Plasmodium falciparum PF08_0048, Probable ATP-dependent helicase PF08_0048

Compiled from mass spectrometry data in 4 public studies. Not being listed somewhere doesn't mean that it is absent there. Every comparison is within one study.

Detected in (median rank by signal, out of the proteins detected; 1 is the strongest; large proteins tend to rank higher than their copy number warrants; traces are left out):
• asexual blood stage (Plasmodium falciparum with Homo sapiens)  rank 1700 of 5900 (1 study)
• cultured cells  rank 1900 of 3800 (2 studies, 1600 to 2300)
• gametocytes  rank 2100 of 4300 (1 study)

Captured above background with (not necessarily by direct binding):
• PHD2-GFP pull-down vs control beads — GFP-trap pull-downs from nuclear extract of mixed-stage asexual Plasmodium falciparum 3D7 parasites — 6.9-fold (n=4)
• BDP1-GFP pull-down vs control beads — GFP-trap pull-downs from nuclear extract of mixed-stage asexual Plasmodium falciparum 3D7 parasites — 4.2-fold (n=4)
• PF3D7_0306100-GFP pull-down vs control beads — GFP-trap pull-downs from nuclear extract of mixed-stage asexual Plasmodium falciparum 3D7 parasites — 3.3-fold (n=4)
• PF3D7_1225200-GFP pull-down vs control beads — GFP-trap pull-downs from nuclear extract of mixed-stage asexual Plasmodium falciparum 3D7 parasites — 6.7-fold (n=4)
• PF3D7_1451200-GFP pull-down vs control beads — GFP-trap pull-downs from nuclear extract of mixed-stage asexual Plasmodium falciparum 3D7 parasites — 2.9-fold (n=4)